WPP2 – WPP domain-containing protein 2, Arabidopsis thaliana

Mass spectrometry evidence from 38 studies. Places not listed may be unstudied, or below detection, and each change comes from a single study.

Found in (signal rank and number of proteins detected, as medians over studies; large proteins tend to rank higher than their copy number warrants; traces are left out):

cultured cells | rank 780 of 3500 (3 studies, 430 to 1400)
shoot | rank 950 of 4400 (3 studies, 740 to 1800)
root | rank 1200 of 6100 (4 studies, 810 to 3000)
mature pollen | rank 1000 of 3700 (1 study)
leaf | rank 920 of 3000 (5 studies, 670 to 2500)
cell suspension culture | rank 1200 of 4800 (1 study)
seedling | rank 1300 of 4700 (11 studies, middle half 990 to 2100)
dry seed | rank 1100 of 2800 (1 study)
leaf epidermis | rank 1400 of 3700 (1 study)
seed | rank 2200 of 7800 (1 study)
leaf epidermis (Arabidopsis thaliana with Fusarium graminearum) | rank 1600 of 3600 (1 study)
whole plant | rank 2300 of 4600 (4 studies, 1800 to 5800)
rosette | rank 2700 of 4600 (2 studies, 2000 to 3400)

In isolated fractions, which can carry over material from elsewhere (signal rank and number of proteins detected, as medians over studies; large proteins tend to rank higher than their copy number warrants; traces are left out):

hypocotyl, cytosol | rank 430 of 2900 (1 study)
cell suspension culture, soluble fraction | rank 1400 of 6000 (1 study)
seed, monosomes | rank 1800 of 6300 (1 study)

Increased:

Cvi-0 vs Col-0, imbibed seeds, monosomal fraction — seeds of Arabidopsis thaliana accession Cvi-0 vs seeds of Arabidopsis thaliana accession Col-0 — 5.1-fold (n=3)
nitrogen starvation vs control with nitrogen — Arabidopsis thaliana Col-0 plants — 1.7-fold (n=4)
nitrogen starvation vs control with nitrogen, in atg5 knockout — Arabidopsis thaliana plants — 1.6-fold (n=4)
nitrogen starvation vs control with nitrogen, in atg7 knockout — Arabidopsis thaliana plants — 1.6-fold (n=4)